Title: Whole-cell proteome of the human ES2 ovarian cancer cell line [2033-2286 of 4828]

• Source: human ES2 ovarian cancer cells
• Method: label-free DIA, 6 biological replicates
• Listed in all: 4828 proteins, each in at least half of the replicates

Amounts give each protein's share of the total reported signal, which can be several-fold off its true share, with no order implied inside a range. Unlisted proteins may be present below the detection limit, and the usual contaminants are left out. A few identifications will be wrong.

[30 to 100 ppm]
ATP-binding cassette sub-family D member 3 (ABCD3) [P28288]; Palmitoyl-protein thioesterase ABHD10, mitochondrial (ABHD10) [Q9NUJ1]; Golgi resident protein GCP60 (ACBD3) [Q9H3P7]; Apoptotic chromatin condensation inducer in the nucleus (ACIN1) [Q9UKV3]; Acyl-coenzyme A thioesterase 13 (ACOT13) [Q9NPJ3]; Disintegrin and metalloproteinase domain-containing protein 9 (ADAM9) [Q13443]; Afadin (AFDN) [P55196]; Arf-GAP domain and FG repeat-containing protein 1 (AGFG1) [P52594]; Apoptosis-inducing factor 1, mitochondrial (AIFM1) [O95831]; Ferroptosis suppressor protein 1 (AIFM2) [Q9BRQ8]; Aflatoxin B1 aldehyde reductase member 2 (AKR7A2) [O43488]; Ankyrin repeat domain-containing protein 17 (ANKRD17/ANKHD1) [O75179]; AP-2 complex subunit alpha-2 (AP2A2) [O94973]; AT-rich interactive domain-containing protein 2 (ARID2) [Q68CP9]; Actin-related protein 2/3 complex subunit 1A (ARPC1A) [Q92747]; cAMP-regulated phosphoprotein 19 (ARPP19) [P56211]; Activating signal cointegrator 1 complex subunit 3 (ASCC3) [Q8N3C0]; Tether containing UBX domain for GLUT4 (ASPSCR1) [Q9BZE9].
Ubiquitin-like modifier-activating enzyme ATG7 (ATG7) [O95352]; V-type proton ATPase 116 kDa subunit a 1 (ATP6V0A1) [Q93050]; BRISC and BRCA1-A complex member 2 (BABAM2) [Q9NXR7]; Breast cancer anti-estrogen resistance protein 1 (BCAR1) [P56945]; Myc box-dependent-interacting protein 1 (BIN1) [O00499]; Flavin reductase (NADPH) (BLVRB) [P30043]; BRO1 domain-containing protein BROX (BROX) [Q5VW32]; Carnosine N-methyltransferase (CARNMT1) [Q8N4J0]; Chromobox protein homolog 5 (CBX5) [P45973]; Coiled-coil domain-containing protein 124 (CCDC124) [Q96CT7]; CD151 antigen (CD151) [P48509]; Cyclin-dependent kinase 2 (CDK2) [P24941]; Cyclin-dependent kinase 6 (CDK6) [Q00534]; CDKN2AIP N-terminal-like protein (CDKN2AIPNL) [Q96HQ2]; CGG triplet repeat-binding protein 1 (CGGBP1) [Q9UFW8]; Chromatin accessibility complex protein 1 (CHRAC1) [Q9NRG0]; CLIP-associating protein 1 (CLASP1) [Q7Z460]; ATP-dependent clpX-like chaperone, mitochondrial (CLPX) [O76031].
Clathrin light chain B (CLTB) [P09497]; Cap-specific mRNA (nucleoside-2'-O-)-methyltransferase 1 (CMTR1) [Q8N1G2]; Collagen alpha-3(VI) chain (COL6A3) [P12111]; COP9 signalosome complex subunit 3 (COPS3) [Q9UNS2]; Cytochrome c oxidase subunit 7A2, mitochondrial (COX7A2) [P14406]; Catenin beta-1 (CTNNB1) [P35222]; Lanosterol 14-alpha demethylase (CYP51A1) [Q16850]; Dynactin subunit 4 (DCTN4) [Q9UJW0]; Probable ATP-dependent RNA helicase DDX20 (DDX20) [Q9UHI6]; Probable ATP-dependent RNA helicase DDX23 (DDX23) [Q9BUQ8]; ATP-dependent RNA helicase DDX55 (DDX55) [Q8NHQ9]; DNA fragmentation factor subunit alpha (DFFA) [O00273]; Diablo IAP-binding mitochondrial protein (DIABLO) [Q9NR28]; Death-inducer obliterator 1 (DIDO1) [Q9BTC0]; Dimethyladenosine transferase (DIMT1) [Q9UNQ2]; DnaJ homolog subfamily B member 11 (DNAJB11) [Q9UBS4]; Dipeptidyl peptidase 3 (DPP3) [Q9NY33]; Eukaryotic translation initiation factor 2D (EIF2D) [P41214].
EARP and GARP complex-interacting protein 1 (EIPR1) [Q53HC9]; Gamma-enolase (ENO2) [P09104]; Epidermal growth factor receptor substrate 15-like 1 (EPS15L1) [Q9UBC2]; Exosome complex component RRP41 (EXOSC4) [Q9NPD3]; Exosome complex component MTR3 (EXOSC6) [Q5RKV6]; Exostosin-like 2 (EXTL2) [Q9UBQ6]; Pre-mRNA 3'-end-processing factor FIP1 (FIP1L1) [Q6UN15]; Fibronectin (FN1) [P02751]; Focadhesin (FOCAD) [Q5VW36]; Protein furry homolog-like (FRYL) [O94915]; Frataxin, mitochondrial (FXN) [Q16595]; Transcriptional repressor p66-alpha (GATAD2A) [Q86YP4]; Golgi-specific brefeldin A-resistance guanine nucleotide exchange factor 1 (GBF1) [Q92538]; Glutaryl-CoA dehydrogenase, mitochondrial (GCDH) [Q92947]; Glutamate--cysteine ligase catalytic subunit (GCLC) [P48506]; DNA replication complex GINS protein SLD5 (GINS4) [Q9BRT9]; PDZ domain-containing protein GIPC1 (GIPC1) [O14908]; Glutaredoxin-1 (GLRX) [P35754].
Glutaredoxin-related protein 5, mitochondrial (GLRX5) [Q86SX6]; Glia maturation factor beta (GMFB) [P60983]; Mannose-1-phosphate guanylyltransferase regulatory subunit alpha (GMPPA) [Q96IJ6]; Mannose-1-phosphate guanylyltransferase catalytic subunit beta (GMPPB) [Q9Y5P6]; GPI-anchor transamidase component GPAA1 (GPAA1) [O43292]; Glyoxylate reductase/hydroxypyruvate reductase (GRHPR) [Q9UBQ7]; Glutamate-rich WD repeat-containing protein 1 (GRWD1) [Q9BQ67]; Gasdermin-D (GSDMD) [P57764]; Gasdermin-E (GSDME) [O60443]; Glycogen synthase kinase-3 beta (GSK3B) [P49841]; Eukaryotic peptide chain release factor GTP-binding subunit ERF3B (GSPT2) [Q8IYD1]; General transcription factor 3C polypeptide 5 (GTF3C5) [Q9Y5Q8]; Heme oxygenase 2 (HMOX2) [P30519]; Heat shock factor-binding protein 1 (HSBP1) [O75506]; Estradiol 17-beta-dehydrogenase 11 (HSD17B11) [Q8NBQ5]; 17S U2 SnRNP complex component HTATSF1 (HTATSF1) [O43719]; Isocitrate dehydrogenase [NADP], mitochondrial (IDH2) [P48735]; Isocitrate dehydrogenase [NAD] subunit beta, mitochondrial (IDH3B) [O43837].
Immediate early response 3-interacting protein 1 (IER3IP1) [Q9Y5U9]; Inhibitor of nuclear factor kappa-B kinase-interacting protein (IKBIP) [Q70UQ0]; Integrin-linked kinase-associated serine/threonine phosphatase 2C (ILKAP) [Q9H0C8]; Interferon regulatory factor 3 (IRF3) [Q14653]; Influenza virus NS1A-binding protein (IVNS1ABP) [Q9Y6Y0]; Transcription factor Jun (JUN) [P05412]; Voltage-gated potassium channel subunit beta-2 (KCNAB2) [Q13303]; Lysine-specific demethylase 2A (KDM2A) [Q9Y2K7]; Uncharacterized protein KIAA1143 (KIAA1143) [Q96AT1]; Protein KRBA1 (KRBA1) [A5PL33]; Kinectin (KTN1) [Q86UP2]; Kynurenine--oxoglutarate transaminase 3 (KYAT3) [Q6YP21]; DNA ligase 1 (LIG1) [P18858]; Lysosomal acid lipase/cholesteryl ester hydrolase (LIPA) [P38571]; Endoplasmic reticulum junction formation protein lunapark (LNPK) [Q9C0E8]; Leucine-rich repeat-containing protein 20 (LRRC20) [Q8TCA0]; E3 ubiquitin-protein ligase LRSAM1 (LRSAM1) [Q6UWE0]; Protein LSM12 (LSM12) [Q3MHD2].
U6 snRNA-associated Sm-like protein LSm4 (LSM4) [Q9Y4Z0]; Protein LTV1 homolog (LTV1) [Q96GA3]; Luc7-like protein 3 (LUC7L3) [O95232]; Lysophospholipase-like protein 1 (LYPLAL1) [Q5VWZ2]; ADP-ribose glycohydrolase MACROD1 (MACROD1) [Q9BQ69]; Dolichyl-diphosphooligosaccharide--protein glycosyltransferase subunit MAGT1 (MAGT1) [Q9H0U3]; Mitogen-activated protein kinase 14 (MAPK14) [Q16539]; Methyl-CpG-binding domain protein 2 (MBD2) [Q9UBB5]; tRNA (guanine-N(7)-)-methyltransferase (METTL1) [Q9UBP6]; Mitofusin-1 (MFN1) [Q8IWA4]; ER membrane protein complex subunit 5 (MMGT1) [Q8N4V1]; Matrix metalloproteinase-14 (MMP14) [P50281]; MOB kinase activator 1B (MOB1B/MOB1A) [Q7L9L4]; Double-strand break repair protein MRE11 (MRE11) [P49959]; Large ribosomal subunit protein uL13m (MRPL13) [Q9BYD1]; Large ribosomal subunit protein bL21m (MRPL21) [Q7Z2W9]; Large ribosomal subunit protein bL27m (MRPL27) [Q9P0M9]; Large ribosomal subunit protein mL38 (MRPL38) [Q96DV4].
Large ribosomal subunit protein mL55 (MRPL55) [Q7Z7F7]; Large ribosomal subunit protein bL9m (MRPL9) [Q9BYD2]; Small ribosomal subunit protein mS27 (MRPS27) [Q92552]; Small ribosomal subunit protein bS6m (MRPS6) [P82932]; Small ribosomal subunit protein uS7m (MRPS7) [Q9Y2R9]; Cytochrome c oxidase subunit 1 (MT-CO1) [P00395]; Myosin light chain 6B (MYL6B) [P14649]; Myosin light chain kinase, smooth muscle (MYLK) [Q15746]; N-acetyl-D-glucosamine kinase (NAGK) [Q9UJ70]; Gamma-soluble NSF attachment protein (NAPG) [Q99747]; NAD(P)H-hydrate epimerase (NAXE) [Q8NCW5]; Condensin complex subunit 1 (NCAPD2) [Q15021]; Cytoplasmic protein NCK2 (NCK2) [O43639]; Neuronal calcium sensor 1 (NCS1) [P62166]; NADH dehydrogenase [ubiquinone] 1 alpha subcomplex subunit 13 (NDUFA13) [Q9P0J0]; NADH dehydrogenase [ubiquinone] 1 beta subcomplex subunit 8, mitochondrial (NDUFB8) [O95169]; NADH dehydrogenase [ubiquinone] iron-sulfur protein 8, mitochondrial (NDUFS8) [O00217]; Sialidase-1 (NEU1) [Q99519].
NHL repeat-containing protein 2 (NHLRC2) [Q8NBF2]; MKI67 FHA domain-interacting nucleolar phosphoprotein (NIFK) [Q9BYG3]; Glycylpeptide N-tetradecanoyltransferase 2 (NMT2) [O60551]; Polynucleotide 5'-hydroxyl-kinase NOL9 (NOL9) [Q5SY16]; 5-cytosine rRNA methyltransferase NSUN4 (NSUN4) [Q96CB9]; 28S rRNA (cytosine-C(5))-methyltransferase (NSUN5) [Q96P11]; Cytosolic Fe-S cluster assembly factor NUBP2 (NUBP2) [Q9Y5Y2]; Nuclear pore complex protein Nup133 (NUP133) [Q8WUM0]; Nucleoporin Nup43 (NUP43) [Q8NFH3]; Nuclear pore complex protein Nup50 (NUP50) [Q9UKX7]; Nucleoporin p54 (NUP54) [Q7Z3B4]; Nuclear RNA export factor 1 (NXF1) [Q9UBU9]; Oxysterol-binding protein 1 (OSBP) [P22059]; RNA polymerase II-associated factor 1 homolog (PAF1) [Q8N7H5]; Serine/threonine-protein kinase PAK 1 (PAK1) [Q13153]; Poly(A)-specific ribonuclease PARN (PARN) [O95453]; Protein mono-ADP-ribosyltransferase PARP14 (PARP14) [Q460N5]; Dual specificity calcium/calmodulin-dependent 3',5'-cyclic nucleotide phosphodiesterase 1C (PDE1C) [Q14123].
5-phosphohydroxy-L-lysine phospho-lyase (PHYKPL) [Q8IUZ5]; Plasminogen receptor (KT) (PLGRKT) [Q9HBL7]; Phosphomevalonate kinase (PMVK) [Q15126]; DNA-directed RNA polymerases I, II, and III subunit RPABC1 (POLR2E) [P19388]; DNA-directed RNA polymerase II subunit RPB7 (POLR2G) [P62487]; Phosphopantothenate--cysteine ligase (PPCS) [Q9HAB8]; Liprin-beta-1 (PPFIBP1) [Q86W92]; Serine/threonine-protein phosphatase PP1-beta catalytic subunit (PPP1CB) [P62140]; Protein kinase C alpha type (PRKCA) [P17252]; Major prion protein (PRNP) [P04156]; U4/U6 small nuclear ribonucleoprotein Prp31 (PRPF31) [Q8WWY3]; U4/U6 small nuclear ribonucleoprotein Prp4 (PRPF4) [O43172]; Protein PRRC2A (PRRC2A) [P48634]; Proteasome assembly chaperone 2 (PSMG2) [Q969U7]; Small ribosomal subunit protein mS39 (PTCD3) [Q96EY7]; Receptor-type tyrosine-protein phosphatase eta (PTPRJ) [Q12913]; Pseudouridylate synthase 1 homolog (PUS1) [Q9Y606]; Poliovirus receptor (PVR) [P15151].
Periodic tryptophan protein 1 homolog (PWP1) [Q13610]; Paxillin (PXN) [P49023]; Ras-related protein Rab-10 (RAB10) [P61026]; Ras-related protein Rab-1B (RAB1B) [Q9H0U4]; Ras-related protein Rab-23 (RAB23) [Q9ULC3]; Ras-related protein Rab-34 (RAB34) [Q9BZG1]; Rab3 GTPase-activating protein non-catalytic subunit (RAB3GAP2) [Q9H2M9]; Rap1 GTPase-GDP dissociation stimulator 1 (RAP1GDS1) [P52306]; Ras GTPase-activating protein 1 (RASA1) [P20936]; Retinoblastoma-binding protein 5 (RBBP5) [Q15291]; Serine hydrolase RBBP9 (RBBP9) [O75884]; RNA-binding protein 26 (RBM26) [Q5T8P6]; RNA-binding protein 28 (RBM28) [Q9NW13]; RNA-binding motif, single-stranded-interacting protein 2 (RBMS2) [Q15434]; 2-iminobutanoate/2-iminopropanoate deaminase (RIDA) [P52758]; Ribonuclease H2 subunit C (RNASEH2C) [Q8TDP1]; E3 ubiquitin-protein ligase RNF114 (RNF114) [Q9Y508]; Rho-associated protein kinase 2 (ROCK2) [O75116].
Ribonuclease P protein subunit p30 (RPP30) [P78346]; RNA polymerase-associated protein RTF1 homolog (RTF1) [Q92541]; Reticulon-3 (RTN3) [O95197]; Deoxynucleoside triphosphate triphosphohydrolase SAMHD1 (SAMHD1) [Q9Y3Z3]; Secretory carrier-associated membrane protein 3 (SCAMP3) [O14828]; Syntenin-1 (SDCBP) [O00560]; SEC23-interacting protein (SEC23IP) [Q9Y6Y8]; Nucleoporin SEH1 (SEH1L) [Q96EE3]; Septin-11 (SEPTIN11) [Q9NVA2]; SLAIN motif-containing protein 2 (SLAIN2) [Q9P270]; Tricarboxylate transport protein, mitochondrial (SLC25A1) [P53007]; SWI/SNF-related matrix-associated actin-dependent regulator of chromatin subfamily E member 1 (SMARCE1) [Q969G3]; Beta-2-syntrophin (SNTB2) [Q13425]; Sorting nexin-1 (SNX1) [Q13596]; Sorting nexin-17 (SNX17) [Q15036]; Sepiapterin reductase (SPR) [P35270]; Spectrin beta chain, non-erythrocytic 1 (SPTBN1) [Q01082]; RNA polymerase II subunit A C-terminal domain phosphatase SSU72 (SSU72) [Q9NP77].
StAR-related lipid transfer protein 13 (STARD13) [Q9Y3M8]; Serine/threonine-protein kinase 3 (STK3) [Q13188]; Syntaxin-binding protein 1 (STXBP1) [P61764]; Succinate--CoA ligase [ADP-forming] subunit beta, mitochondrial (SUCLA2) [Q9P2R7]; Transcription elongation factor SPT4 (SUPT4H1) [P63272]; TAF6-like RNA polymerase II p300/CBP-associated factor-associated factor 65 kDa subunit 6L (TAF6L) [Q9Y6J9]; Deoxyribonuclease TATDN1 (TATDN1) [Q6P1N9]; TBC1 domain family member 13 (TBC1D13) [Q9NVG8]; Tubulin-specific chaperone E (TBCE) [Q15813]; F-box-like/WD repeat-containing protein TBL1XR1 (TBL1XR1) [Q9BZK7]; Metalloproteinase inhibitor 1 (TIMP1) [P01033]; Translation machinery-associated protein 16 (TMA16) [Q96EY4]; Calcium load-activated calcium channel (TMCO1) [Q9UM00]; Transmembrane protein 126A (TMEM126A) [Q9H061]; Transportin-3 (TNPO3) [Q9Y5L0]; DNA topoisomerase 2-beta (TOP2B) [Q02880]; Tropomyosin alpha-1 chain (TPM1) [P09493]; Cdc42-interacting protein 4 (TRIP10) [Q15642].
tRNA methyltransferase 10 homolog C (TRMT10C) [Q7L0Y3]; tRNA (adenine(58)-N(1))-methyltransferase non-catalytic subunit TRM6 (TRMT6) [Q9UJA5]; Pseudouridylate synthase TRUB1 (TRUB1) [Q8WWH5]; Translin-associated protein X (TSNAX) [Q99598]; Ubiquitin carboxyl-terminal hydrolase 15 (USP15) [Q9Y4E8]; Something about silencing protein 10 (UTP3) [Q9NQZ2]; Protein virilizer homolog (VIRMA) [Q69YN4]; Vacuolar protein sorting-associated protein 37A (VPS37A) [Q8NEZ2]; Wings apart-like protein homolog (WAPL) [Q7Z5K2]; Actin-binding protein WASF2 (WASF2) [Q9Y6W5]; Actin nucleation-promoting factor WASL (WASL) [O00401]; pre-mRNA 3' end processing protein WDR33 (WDR33) [Q9C0J8]; Wolframin (WFS1) [O76024]; Xaa-Pro aminopeptidase 1 (XPNPEP1) [Q9NQW7]; Tyrosine--tRNA ligase, mitochondrial (YARS2) [Q9Y2Z4]; Synaptobrevin homolog YKT6 (YKT6) [O15498]; Zinc finger CCCH domain-containing protein 4 (ZC3H4) [Q9UPT8]; Zinc finger C3HC-type protein 1 (ZC3HC1) [Q86WB0].
AN1-type zinc finger protein 6 (ZFAND6) [Q6FIF0]; DBIRD complex subunit ZNF326 (ZNF326) [Q5BKZ1].